APZ42_001527 – Putative Beta subunit of Na+/K+ ATPase, Daphnia magna

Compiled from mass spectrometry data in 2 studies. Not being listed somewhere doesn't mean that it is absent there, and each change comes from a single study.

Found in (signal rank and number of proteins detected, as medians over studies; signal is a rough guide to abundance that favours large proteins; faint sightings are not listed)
- whole body [no. 440 of 4400 (1 study)]
- whole organism [no. 780 of 2300 (1 study)]
- gut [no. 3400 of 5000 (1 study)]